Arabidopsis thaliana CAMTA2, Calmodulin-binding transcription activator 2

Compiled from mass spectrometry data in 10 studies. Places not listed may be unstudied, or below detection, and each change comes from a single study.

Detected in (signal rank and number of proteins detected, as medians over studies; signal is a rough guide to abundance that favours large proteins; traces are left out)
- cell suspension culture | #2100 of 4800 (1 study)
- root | #2900 of 7600 (3 studies, 1800 to 4900)
- seedling | #2900 of 5800 (3 studies, 2500 to 4300)

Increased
- Arabidopsis thaliana plants; nitrogen starvation vs control with nitrogen, in atg5 knockout: 2.8× (n=4)
- Arabidopsis thaliana plants; nitrogen starvation vs control with nitrogen, in atg7 knockout: 4× (n=4)
- Arabidopsis thaliana plants; nitrogen starvation vs control with nitrogen, in atg8 nine-gene mutant: 2.6× (n=4)

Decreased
- seeds of Arabidopsis thaliana accession Cvi-0 vs seeds of Arabidopsis thaliana accession Col-0; Cvi-0 vs Col-0, imbibed seeds, polysomal fraction: 2.9× (n=3)

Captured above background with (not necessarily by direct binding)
- streptavidin pull-downs from biotin-treated Arabidopsis thaliana seedlings expressing TurboID fusions; ACINUS ΔRSB-TurboID pull-down vs YFP-TurboID control: 2.7× (n=3)